== Homo sapiens OXSR1 Serine/threonine-protein kinase OSR1 (entries 1 to 249 of 996) ==

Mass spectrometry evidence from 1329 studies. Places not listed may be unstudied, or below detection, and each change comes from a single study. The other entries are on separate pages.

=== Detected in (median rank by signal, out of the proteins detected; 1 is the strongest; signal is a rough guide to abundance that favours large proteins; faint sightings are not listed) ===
  QH cells [rank 180 of 3500 (1 study)]
  cultured breast cell line [rank 410 of 6900 (1 study)]
  SK-BR-3 cells [rank 380 of 5600 (3 studies, 270 to 900)]
  medulloblastoma tumor [rank 470 of 8300 (1 study)]
  reticulocytes [rank 220 of 1200 (1 study)]
  bone marrow reticulocytes [rank 270 of 1700 (1 study)]
  CHP-212 cells [rank 300 of 1900 (1 study)]
  pancreatic stroma [rank 320 of 2000 (1 study)]
  lymphoma cell lines [rank 690 of 9100 (1 study)]
  medulloblastoma [rank 660 of 7700 (2 studies, 460 to 860)]
  1321N1 cells [rank 840 of 11000 (1 study)]
  placenta barrier model [rank 680 of 7000 (1 study)]
  MDA-MB-231-LM2 cells [rank 620 of 5600 (1 study)]
  T-ALL cells [rank 720 of 7500 (1 study)]
  intestinal epithelial cell monolayers [rank 630 of 5500 (1 study)]
  blood [rank 400 of 2200 (2 studies, 230 to 560)]
  aortic smooth muscle cells [rank 640 of 5300 (1 study)]
  trophectoderm-like cells [rank 830 of 8600 (1 study)]
  red blood cells [rank 250 of 760 (5 studies, 150 to 350)]
  articular chondrocytes [rank 810 of 7200 (1 study)]
  intermediate monocytes [rank 620 of 4100 (1 study)]
  MEG-01 cells [rank 840 of 7300 (2 studies, 780 to 910)]
  iPSC-derived cortical neurons [rank 740 of 5500 (2 studies, 660 to 830)]
  stem cell-derived islets [rank 690 of 4700 (1 study)]
  HFFF2 cells [rank 840 of 6700 (1 study)]
  gingival fibroblasts (Homo sapiens with Human alphaherpesvirus 1) [rank 740 of 5200 (1 study)]
  WM239A cells [rank 880 of 7200 (1 study)]
  SiHa cells (Homo sapiens with Human papillomavirus type 16) [rank 650 of 3900 (1 study)]
  imBMEP-A cells [rank 620 of 3500 (1 study)]
  NCH82 cells [rank 540 of 2600 (1 study)]
  gastric tumor stroma [rank 420 of 1500 (1 study)]
  neural stem cells [rank 980 of 8400 (2 studies, 470 to 1500)]
  NCI-H838 cells [rank 600 of 3100 (1 study)]
  meninges [rank 600 of 3100 (1 study)]
  skull bone marrow [rank 710 of 4300 (1 study)]
  hTERT RPE-1 cells [rank 920 of 7100 (3 studies, 860 to 1700)]
  neural progenitor cells [rank 830 of 5700 (5 studies, 640 to 1400)]
  HEL cells [rank 810 of 5500 (1 study)]
  induced neurons [rank 830 of 5900 (5 studies, 500 to 1900)]
  Jurkat cells [rank 770 of 5000 (18 studies, middle half 600 to 980)]
  liver endothelial cells [rank 1000 of 8400 (1 study)]
  LS1034 cells [rank 980 of 7900 (1 study)]
  PSN1 cells [rank 1000 of 8900 (1 study)]
  luminal progenitor cells [rank 850 of 5800 (1 study)]
  memory T cells [rank 820 of 5500 (1 study)]
  MRC-5 cells (Homo sapiens with Simian adenovirus Y25 with Severe acute respiratory syndrome coronavirus 2) [rank 860 of 5900 (1 study)]
  blood outgrowth endothelial cells [rank 1000 of 8300 (1 study)]
  iPSC-derived dopaminergic neurons [rank 1100 of 8800 (1 study)]
  cortical organoids [rank 780 of 4800 (5 studies, 580 to 1600)]
  infected red blood cells (Plasmodium falciparum with Homo sapiens) [rank 490 of 1900 (1 study)]
  dorsal subventricular zone [rank 320 of 770 (1 study)]
  SaOS-2 cells [rank 840 of 5400 (2 studies, 680 to 990)]
  bone marrow stromal stem cells [rank 690 of 3700 (1 study)]
  neutrophils [rank 640 of 3100 (4 studies, 540 to 1100)]
  JJN-3 cells [rank 1100 of 8400 (1 study)]
  SK-MEL-2 cells [rank 940 of 6600 (1 study)]
  glioma stem cells [rank 980 of 7000 (3 studies, 580 to 1400)]
  bronchial epithelial cells (Homo sapiens with Severe acute respiratory syndrome-related coronavirus) [rank 860 of 5400 (1 study)]
  Kasumi-1 cells [rank 780 of 4500 (3 studies, 530 to 1100)]
  vertebra [rank 880 of 5700 (1 study)]
  subplate [rank 340 of 830 (1 study)]
  striatum [rank 340 of 840 (1 study)]
  SW1463 cells [rank 1100 of 8600 (1 study)]
  gingival crevicular fluid (Homo sapiens with microbial community) [rank 580 of 2500 (1 study)]
  H460 cells [rank 960 of 6500 (1 study)]
  lentoid bodies [rank 1100 of 8700 (1 study)]
  bronchial epithelial cells (Homo sapiens with Severe acute respiratory syndrome coronavirus 2) [rank 870 of 5400 (1 study)]
  A2780 cells [rank 1000 of 7300 (3 studies, 700 to 1900)]
  iPSC-derived neurons [rank 980 of 6800 (6 studies, 500 to 1500)]
  Ewing sarcoma xenograft tumors (Homo sapiens with Mus musculus) [rank 900 of 5600 (1 study)]
  leukemic stem/progenitor cells [rank 1100 of 7800 (1 study)]
  iPSC-derived midbrain progenitor cells [rank 1000 of 6700 (1 study)]
  dental pulp stem cells [rank 810 of 4400 (1 study)]
  iPSC-derived cardiac cells [rank 1000 of 6800 (1 study)]
  NALM-6 cells [rank 1100 of 8100 (1 study)]
  LM3 cells [rank 900 of 5300 (1 study)]
  H441 cells [rank 1100 of 7700 (2 studies, 910 to 1300)]
  NCI-H23 cells [rank 910 of 5400 (2 studies, 620 to 1200)]
  SH-SY5Y cells [rank 1000 of 7100 (16 studies, middle half 760 to 1200)]
  OVCAR-8 cells [rank 960 of 6000 (3 studies, 950 to 1200)]
  kidney tubulointerstitium [rank 1000 of 6800 (1 study)]
  HFFF2 cells (Homo sapiens with Human betaherpesvirus 5) [rank 1000 of 6800 (1 study)]
  T24 cells [rank 950 of 5700 (3 studies, 660 to 1500)]
  U-87 MG cells [rank 1100 of 7900 (2 studies, 1000 to 1200)]
  lateral ganglionic eminence [rank 350 of 770 (1 study)]
  ME-1 cells [rank 950 of 5800 (1 study)]
  cerebellar white matter [rank 380 of 890 (1 study)]
  iPSC-derived neuronal cells [rank 1100 of 7600 (1 study)]
  naive T cells [rank 940 of 5400 (1 study)]
  SK-MEL-28 cells [rank 1300 of 11000 (1 study)]
  mobilized peripheral blood CD34+ cells [rank 1200 of 8300 (1 study)]
  cardiac endothelial cells [rank 1200 of 8400 (1 study)]
  iPSC-derived retinal pigment epithelium [rank 1100 of 7600 (1 study)]
  melanoma [rank 1100 of 7300 (3 studies, 470 to 1500)]
  thrombus [rank 620 of 2300 (1 study)]
  MOLT-4 cells [rank 960 of 5600 (2 studies, 580 to 1300)]
  lung endothelial cells [rank 1200 of 8500 (1 study)]
  HPAF-II cells [rank 910 of 4900 (1 study)]
  IMR-90 cells [rank 1100 of 7500 (1 study)]
  mammary epithelial and breast cancer cell lines [rank 850 of 4300 (1 study)]
  NB1 cells [rank 1200 of 8300 (2 studies, 560 to 1800)]
  brain endothelial cells [rank 1200 of 8500 (1 study)]
  cholangiocytes [rank 1100 of 7500 (1 study)]
  bone marrow stromal cells [rank 690 of 2800 (2 studies, 620 to 760)]
  SK-MEL-147 cells [rank 1200 of 8000 (1 study)]
  iPSC-derived midbrain dopaminergic neurons [rank 1100 of 6800 (2 studies, 870 to 1300)]
  SeAx cells [rank 770 of 3500 (1 study)]
  H1299 cells [rank 1100 of 7300 (3 studies, 650 to 1300)]
  cancer-associated fibroblasts [rank 1100 of 6700 (2 studies, 720 to 1400)]
  LS180 cells [rank 1400 of 11000 (1 study)]
  enteroids [rank 1100 of 6300 (1 study)]
  pelvis bone marrow [rank 980 of 5500 (1 study)]
  kidney endothelial cells [rank 1200 of 8500 (1 study)]
  skin-derived mast cells [rank 850 of 4100 (1 study)]
  peripheral blood mononuclear cells [rank 1000 of 5900 (5 studies, 840 to 1400)]
  medial ganglionic eminence [rank 370 of 760 (1 study)]
  iPSC-derived myoblasts [rank 1000 of 5700 (1 study)]
  DAOY cells [rank 1000 of 5900 (2 studies, 990 to 1100)]
  HD-MB03 cells [rank 890 of 4300 (2 studies, 770 to 1000)]
  BJ-5ta cells [rank 1100 of 6400 (1 study)]
  dermal microvascular endothelial cells [rank 1100 of 6700 (2 studies)]
  Merkel cell carcinoma xenograft tumor (Homo sapiens with Mus musculus) [rank 1400 of 11000 (1 study)]
  granulosa cells [rank 870 of 4000 (4 studies, 400 to 1200)]
  RPE1 cells [rank 850 of 3800 (4 studies, 670 to 1400)]
  hematopoietic stem cells [rank 810 of 3500 (1 study)]
  mural thrombus [rank 570 of 1700 (1 study)]
  EGI-1 cells [rank 1100 of 5800 (1 study)]
  HEL92.1.7 cells [rank 1100 of 5800 (1 study)]
  germinal vesicle oocytes [rank 1100 of 6000 (1 study)]
  A375R cells [rank 1100 of 5600 (1 study)]
  22Rv1 cells [rank 1000 of 5100 (8 studies, middle half 910 to 1300)]
  MV4-11 cells [rank 1100 of 6300 (6 studies, 720 to 2300)]
  K562 cells [rank 1100 of 6000 (22 studies, middle half 930 to 1400)]
  HFFF-TERT fibroblasts [rank 1200 of 6900 (2 studies, 710 to 1600)]
  colorectal adenoma [rank 1000 of 5200 (2 studies, 990 to 1100)]
  HFFF-TERT fibroblasts (Homo sapiens with Vaccinia virus) [rank 1200 of 6900 (2 studies, 760 to 1600)]
  A1847 cells [rank 950 of 4400 (1 study)]
  OCI-AML2 cells [rank 1000 of 5200 (2 studies, 670 to 1400)]
  oocytes [rank 620 of 1900 (1 study)]
  mature monocyte-derived dendritic cells (Homo sapiens with human herpesvirus 1) [rank 880 of 3800 (1 study)]
  synovial fibroblasts [rank 910 of 4100 (2 studies, 760 to 1100)]
  telencephalic organoids [rank 1100 of 5900 (1 study)]
  iPSC-derived cardioids [rank 970 of 4600 (1 study)]
  VCaP cells [rank 1100 of 6300 (2 studies, 800 to 1500)]
  MCF7 and T47D cells [rank 1200 of 7400 (1 study)]
  SIG-M5 cells [rank 1100 of 5800 (1 study)]
  iPSC-derived endothelial cells [rank 1200 of 6700 (1 study)]
  PC-3 cells [rank 1100 of 5800 (10 studies, middle half 820 to 1600)]
  meibomian gland carcinoma cells [rank 890 of 3800 (1 study)]
  monocyte-derived mature dendritic cells (Homo sapiens with Human alphaherpesvirus 1) [rank 910 of 3900 (1 study)]
  EBC-1 cells [rank 1200 of 7100 (1 study)]
  NT2-D1 cells [rank 1000 of 4800 (1 study)]
  cancer cell lines [rank 1200 of 6900 (2 studies, 1000 to 1400)]
  OPM-2 cells [rank 1300 of 8100 (1 study)]
  P12-ICHIKAWA cells [rank 850 of 3300 (1 study)]
  SET-2 cells [rank 1100 of 5900 (1 study)]
  bronchial epithelial cells [rank 900 of 3700 (3 studies, 520 to 1400)]
  LX-2 cells [rank 1300 of 7300 (2 studies, 570 to 2000)]
  metastatic pancreatic ductal adenocarcinoma tumor [rank 1200 of 7000 (1 study)]
  LUHMES cells [rank 1000 of 4700 (2 studies, 940 to 1100)]
  dermal fibroblasts [rank 1100 of 5300 (10 studies, middle half 820 to 1600)]
  cortical plate [rank 750 of 2600 (1 study)]
  lymphoblastoid cells [rank 890 of 3600 (2 studies, 480 to 1300)]
  colon submucosa/wall [rank 820 of 3000 (1 study)]
  bladder cancer cell lines [rank 1000 of 4900 (1 study)]
  NCI-H1975 cells [rank 1100 of 5500 (2 studies, 1000 to 1200)]
  vertebra bone marrow [rank 1100 of 5400 (1 study)]
  blastocyst [rank 1100 of 5800 (1 study)]
  EA.hy926 cells [rank 1300 of 7900 (2 studies, 1000 to 1600)]
  endometrium [rank 940 of 4000 (1 study)]
  MelJuSo cells [rank 1100 of 5000 (2 studies, 1000 to 1100)]
  pancreatic cancer cells [rank 1200 of 6300 (3 studies, 880 to 2700)]
  glioblastoma stem cells [rank 890 of 3400 (1 study)]
  breast [rank 1200 of 5900 (3 studies, 1000 to 1200)]
  LP-1 cells [rank 1400 of 8100 (1 study)]
  2-cell embryo [rank 1200 of 6100 (1 study)]
  gastric tumor tissue immune cells [rank 620 of 1600 (1 study)]
  T cells [rank 930 of 3700 (7 studies, 700 to 1400)]
  A375 cells [rank 1100 of 5600 (16 studies, middle half 930 to 1200)]
  epidermis of skin equivalent [rank 930 of 3700 (1 study)]
  podocytes [rank 790 of 2700 (2 studies, 690 to 890)]
  LNCaP cells [rank 1200 of 6000 (7 studies, 790 to 1900)]
  BLM cells [rank 1300 of 7700 (1 study)]
  sputum [rank 720 of 2200 (2 studies, 660 to 790)]
  naive pluripotent stem cells [rank 1000 of 4300 (1 study)]
  AGS cells [rank 1100 of 5300 (3 studies, 980 to 1200)]
  teratoma [rank 900 of 3400 (1 study)]
  Hs68 cells [rank 520 of 1200 (1 study)]
  hippocampal graft (Homo sapiens with Mus musculus) [rank 1400 of 7600 (1 study)]
  blood neutrophils [rank 920 of 3500 (10 studies, middle half 650 to 1000)]
  MRC-5 cells [rank 1100 of 4700 (2 studies, 990 to 1100)]
  monocyte-derived mature dendritic cells [rank 970 of 3900 (1 study)]
  pheochromocytoma cells [rank 940 of 3600 (1 study)]
  KG-1 cells [rank 1200 of 6000 (1 study)]
  chronic lymphocytic leukemia cells [rank 960 of 3800 (3 studies, 940 to 1400)]
  skin tumor [rank 1300 of 6500 (1 study)]
  CD8+ CAR-T cells [rank 1300 of 6400 (1 study)]
  HUVEC [rank 1300 of 6500 (5 studies, 790 to 1800)]
  monocyte-derived mature dendritic cells (Homo sapiens with Human alphaherpesvirus 2) [rank 980 of 3900 (1 study)]
  CD34+ hematopoietic stem/progenitor cells [rank 1300 of 7000 (1 study)]
  lymph node perfusate [rank 600 of 1500 (1 study)]
  SD-1 cells [rank 1200 of 5700 (1 study)]
  H1792 cells [rank 850 of 2900 (1 study)]
  Ewing sarcoma cells [rank 1400 of 7300 (1 study)]
  HFF-1 cells (Homo sapiens with Human betaherpesvirus 5) [rank 1100 of 5100 (1 study)]
  SEM cells [rank 1400 of 8100 (1 study)]
  SKM-1 cells [rank 1200 of 6000 (1 study)]
  ARPE-19 cells [rank 1300 of 6600 (2 studies, 1100 to 1500)]
  MNT-1 cells [rank 1200 of 5800 (2 studies, 960 to 1500)]
  EOL-1 cells [rank 1200 of 5900 (1 study)]
  N/TERT keratinocytes [rank 1100 of 4700 (1 study)]
  ovarian tumor [rank 1400 of 7300 (3 studies, 850 to 1500)]
  MDA-MB-231 cells [rank 1000 of 4200 (39 studies, middle half 770 to 1300)]
  KGN cells [rank 1000 of 4100 (3 studies, 1000 to 1100)]
  MOLM-13 cells [rank 1200 of 5800 (3 studies, 1000 to 1300)]
  SUM159PT cells [rank 1200 of 5600 (5 studies, 1000 to 1800)]
  bone marrow [rank 1000 of 3800 (2 studies, 750 to 1200)]
  LOUCY cells [rank 970 of 3600 (1 study)]
  cerebral organoids [rank 1200 of 5700 (8 studies, middle half 820 to 1500)]
  LM2 cells [rank 1400 of 7400 (1 study)]
  LPS141 cells [rank 1300 of 6600 (1 study)]
  coronary artery smooth muscle cells [rank 980 of 3600 (2 studies, 870 to 1100)]
  HMy2.C1R cells [rank 1400 of 7700 (1 study)]
  differentiated neural progenitor cells [rank 1300 of 5900 (1 study)]
  PeTa cells [rank 990 of 3700 (1 study)]
  midbrain organoids [rank 1100 of 4400 (2 studies, 780 to 1400)]
  mature monocyte-derived dendritic cells [rank 1000 of 3800 (1 study)]
  HAP1 cells [rank 1400 of 7100 (11 studies, middle half 1100 to 2000)]
  organotypic epidermis [rank 1300 of 6700 (1 study)]
  SGBS preadipocytes [rank 840 of 2600 (1 study)]
  KARPAS-45 cells [rank 950 of 3400 (1 study)]
  CCRF-CEM cells [rank 1000 of 3600 (1 study)]
  amnion [rank 760 of 2100 (1 study)]
  HPNE cells [rank 1200 of 4900 (1 study)]
  PC-3 and PC-3M cells [rank 850 of 2600 (1 study)]
  CD4+ CAR-T cells [rank 1200 of 5100 (1 study)]
  soleus muscle [rank 1100 of 4700 (2 studies, 610 to 1700)]
  retinal pigment epithelium [rank 1400 of 7100 (1 study)]
  bone marrow mesenchymal stromal cells [rank 1200 of 4800 (2 studies, 720 to 1600)]
  pluripotent stem cell-derived neurons [rank 1100 of 4100 (1 study)]
  pancreatic β-like cell spheroids [rank 810 of 2400 (1 study)]
  KCNR cells [rank 1600 of 8700 (1 study)]
  U2OS cells [rank 1200 of 5000 (19 studies, middle half 950 to 1800)]
  HLE-B3 cells [rank 1100 of 4600 (1 study)]
  MD55A3 cells [rank 1500 of 7700 (1 study)]
  tear fluid [rank 870 of 2700 (6 studies, 630 to 1200)]
  CD4+ T cells [rank 1200 of 5200 (4 studies, 660 to 3700)]
  SCC13 cells [rank 1100 of 4400 (1 study)]
  cytotrophoblast progenitor cells [rank 910 of 2900 (1 study)]